**DBNL – Drebrin like, Sus scrofa**

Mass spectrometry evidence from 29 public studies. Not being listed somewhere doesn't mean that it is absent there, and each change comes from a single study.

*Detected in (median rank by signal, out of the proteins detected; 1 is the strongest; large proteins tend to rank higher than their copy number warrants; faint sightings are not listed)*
- pancreas — no. 490 of 6500 (2 studies, 280 to 690)
- airway leukocytes — no. 320 of 2400 (1 study)
- granulosa cells — no. 470 of 4300 (1 study)
- lung — no. 550 of 4600 (1 study)
- lung lower lobe — no. 500 of 3200 (1 study)
- endometrium — no. 650 of 5100 (1 study)
- cerebral cortex — no. 620 of 4600 (1 study)
- lung upper lobe — no. 530 of 2900 (1 study)
- lung — no. 680 of 4200 (2 studies, 430 to 930)
- stomach pylorus — no. 580 of 3000 (1 study)
- pancreatic ductal organoids — no. 980 of 8300 (1 study)
- peripheral blood mononuclear cells — no. 640 of 2800 (1 study)
- ileum — no. 720 of 3300 (1 study)
- right atrium — no. 1000 of 5200 (1 study)
- anterior pituitary cells — no. 1100 of 6400 (1 study)
- liver — no. 870 of 3700 (2 studies, 780 to 960)
- right ventricle — no. 1000 of 5000 (1 study)
- left ventricle — no. 1000 of 5000 (1 study)
- left atrium — no. 1100 of 5200 (1 study)
- skeletal muscle — no. 430 of 780 (1 study)
- caudate nucleus — no. 1100 of 5100 (1 study)
- blood plasma — no. 500 of 1000 (1 study)
- stomach fundus — no. 870 of 2400 (1 study)
- jejunum — no. 1100 of 3500 (1 study)
- artery — no. 910 of 2100 (1 study)
- heart left ventricle — no. 1300 of 3500 (1 study)
- duodenum — no. 1300 of 3500 (1 study)
- jejunum — no. 860 of 1300 (1 study)
- vocal fold — no. 960 of 1600 (1 study)
- breast — no. 1200 of 2200 (1 study)
- longissimus dorsi muscle — no. 1800 of 5100 (1 study)
- IPEC-J2 cells — no. 1200 of 2000 (1 study)
- skeletal muscle — no. 1400 of 3000 (1 study)
- IPEC-J2 cells (Sus scrofa with Salmonella enterica) — no. 1400 of 2100 (1 study)
- pituitary gland — no. 2600 of 6400 (1 study)
- kidney — no. 1900 of 3300 (1 study)
- proximal colon — no. 2100 of 3500 (1 study)
- cecum — no. 2200 of 3500 (1 study)

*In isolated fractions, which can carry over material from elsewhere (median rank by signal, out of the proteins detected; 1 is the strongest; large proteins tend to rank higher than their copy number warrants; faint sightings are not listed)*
- seminal plasma, extracellular vesicles — no. 290 of 970 (1 study)

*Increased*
- Duchenne muscular dystrophy model (DMD exon 52 deletion) vs wild type — skeletal muscle (tibialis cranialis) of 3.5-month-old pigs — 1.5× (n=3)

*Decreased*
- 240 days vs 60 days of age — backfat of Ningxiang barrow pigs — 1.3× (n=3)
- 6 months vs 0 months old, large-body Lijiang pigs — longissimus dorsi muscle of large-body Lijiang pigs — 1.8× (n=3)